CELE_Y54E10BR.5 (Signal peptidase complex catalytic subunit SEC11), Caenorhabditis elegans

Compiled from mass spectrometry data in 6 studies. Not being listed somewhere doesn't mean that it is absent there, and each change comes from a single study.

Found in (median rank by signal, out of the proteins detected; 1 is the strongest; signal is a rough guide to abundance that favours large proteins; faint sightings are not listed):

* larva: no. 1000 of 3300 (1 study)
* dauer larva: no. 1200 of 3100 (1 study)
* whole body: no. 1600 of 4900 (2 studies, 1400 to 1800)
* whole organism: no. 2100 of 4100 (2 studies, 2100 to 2200)
* young adult: no. 3100 of 5400 (1 study)

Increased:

* day 15 vs day 1 of adulthood, wild type [whole adult C. elegans worms]: 1.6× (n=4)

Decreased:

* daf-2(e1370) vs wild type, both at day 15 of adulthood [whole adult C. elegans worms]: 1.7× (n=4)